pepA Probable cytosol aminopeptidase in Proteus mirabilis [B4F2N1]

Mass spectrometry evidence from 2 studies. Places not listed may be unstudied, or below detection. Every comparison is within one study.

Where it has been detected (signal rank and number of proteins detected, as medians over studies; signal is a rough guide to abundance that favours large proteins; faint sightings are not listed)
cultured cells: no. 140 of 1700 (1 study)
biofilm (Proteus mirabilis with Escherichia coli): no. 710 of 5300 (1 study)
biofilm (Proteus mirabilis with Escherichia coli with Enterococcus faecalis): no. 810 of 5700 (1 study)
biofilm (Proteus mirabilis with Enterococcus faecalis): no. 810 of 5000 (1 study)